# Complement component C9 (C9) in Rattus norvegicus

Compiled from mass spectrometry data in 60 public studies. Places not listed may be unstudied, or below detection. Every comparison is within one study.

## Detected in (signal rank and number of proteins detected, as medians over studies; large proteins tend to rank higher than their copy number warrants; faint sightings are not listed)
- blood serum: no. 43 of 660 (2 studies, 33 to 53)
- skin: no. 98 of 780 (1 study)
- blood plasma: no. 61 of 230 (3 studies, 42 to 84)
- urine: no. 300 of 1900 (1 study)
- cerebrospinal fluid: no. 210 of 730 (2 studies, 140 to 280)
- neurointermediate lobe of pituitary: no. 730 of 7400 (2 studies, 710 to 740)
- right atrium: no. 690 of 5700 (1 study)
- left atrium: no. 690 of 5600 (1 study)
- periodontal ligament: no. 260 of 600 (1 study)
- bronchoalveolar lavage fluid: no. 250 of 470 (1 study)
- lung: no. 840 of 5100 (3 studies, 780 to 1000)
- right ventricle: no. 870 of 5300 (1 study)
- heart: no. 800 of 4000 (11 studies, middle half 690 to 1000)
- heart left ventricle: no. 760 of 3300 (4 studies, 370 to 830)
- left ventricle: no. 1000 of 5400 (1 study)
- cochlea: no. 660 of 2000 (1 study)
- glomerulus: no. 1200 of 6200 (1 study)
- plantaris muscle: no. 520 of 1100 (1 study)
- biotube graft: no. 660 of 1600 (1 study)
- liver microtissues: no. 540 of 880 (1 study)
- blood: no. 740 of 1400 (1 study)
- heart primordium: no. 1800 of 7200 (1 study)
- liver: no. 1300 of 2800 (13 studies, middle half 710 to 1400)
- primitive heart tube: no. 2000 of 7100 (1 study)
- testis: no. 1400 of 3000 (4 studies, 1000 to 3000)
- kidney: no. 1600 of 4000 (6 studies, 1200 to 2500)
- trigeminal ganglion: no. 1900 of 4800 (1 study)
- heart ventricle: no. 1300 of 2100 (1 study)
- brain: no. 1700 of 3400 (2 studies, 850 to 2600)
- submandibular gland: no. 2000 of 4700 (1 study)
- kidney tubules: no. 2300 of 5900 (1 study)
- spleen: no. 1500 of 2600 (1 study)
- skeletal muscle: no. 1800 of 3400 (1 study)
- prostate: no. 1900 of 3900 (1 study)
- lateral septum: no. 2200 of 3800 (1 study)
- spinal cord: no. 3100 of 5100 (2 studies, 1500 to 4600)

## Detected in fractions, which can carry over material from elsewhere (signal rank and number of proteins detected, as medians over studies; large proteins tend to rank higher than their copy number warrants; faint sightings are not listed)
- blood plasma, depleted of abundant proteins: no. 25 of 2800 (2 studies, 2 to 48)
- urine, extracellular vesicles: no. 51 of 410 (1 study)
- primary hepatocytes, culture medium: no. 200 of 720 (1 study)
- liver, microsomes: no. 1000 of 5400 (1 study)

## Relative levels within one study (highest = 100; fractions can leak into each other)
- heart 100, lung 91, testis 63, liver 41, down to brain 5
- lung 100, kidney 32, skeletal muscle 31, testis 17

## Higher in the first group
- Walker 256 tumour-bearing vs healthy control, both sedentary, in blood serum of adult rats: 2.7x (n=5)
- trained Walker 256 tumour-bearing vs healthy sedentary control, in blood serum of adult rats: 2.4x (n=5)
- myocardial infarction vs sham operation, 15 days after operation, in heart tissue of rats: 2.6x (n=3)
- 4 h after 13.5 min ischemia-reperfusion vs early time point, without preconditioning, in left ventricular myocardium of adult male Sprague-Dawley rats: 2.2x (n=8)
- 6 h after oleic acid vs before treatment, in lung tissue of rats: 2.6x (n=3)
- 24 h after oleic acid vs before treatment, in lung tissue of rats: 1.6x (n=3)
- cryoapplication spinal cord injury site vs intact (15 h), in spinal cord of adult Sprague-Dawley rats: 14x (n=2)

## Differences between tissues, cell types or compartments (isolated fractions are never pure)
- defect callus with scaffold vs contralateral bone, non-diabetic rats, 21 days, in femoral bone tissue of rats: 1.8x lower (n=4)
- kidney vs lung, in Rattus norvegicus: 2.1x lower (n=8, technical repeats)
- tubules vs glomeruli, after ex vivo perifusion, in Rattus norvegicus: 3.1x lower (n=3)
- left atrium vs left ventricle, in heart tissue of rats: 1.5x higher (n=3)
- liver vs brain, in Rattus norvegicus: 6.2x higher (n=8, technical repeats)
- lung vs kidney, in Rattus norvegicus: 2.9x higher (n=4)
- skeletal muscle vs heart, in Rattus norvegicus: 2.3x lower (n=8, technical repeats)
- testis vs liver, both fresh frozen, in Rattus norvegicus: 1.7x higher (n=4)
- testis vs kidney, in Rattus norvegicus: 1.9x lower (n=4)